# 40S ribosomal protein S27 (LOC542617) in Zea mays [Q9ZQX9]

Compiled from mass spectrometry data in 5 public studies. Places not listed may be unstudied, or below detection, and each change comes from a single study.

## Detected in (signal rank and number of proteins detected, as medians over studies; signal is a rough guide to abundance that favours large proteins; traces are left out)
  root (Zea mays with Herbaspirillum seropedicae) | rank 250 of 1000 (1 study)
  root | rank 300 of 1000 (3 studies, 260 to 380)
  leaf | rank 430 of 1500 (3 studies, 91 to 620)

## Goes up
  leaves of popcorn inbred line P2 (high nitrogen use efficiency) at V6 stage; low nitrogen (10% N) vs high nitrogen (100% N): 2.2-fold (n=3)

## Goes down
  roots of maize seedlings (var. Dekalb 7815) grown in CaCl2 solution; Herbaspirillum seropedicae HRC54 inoculation vs uninoculated: 1.7-fold (n=3)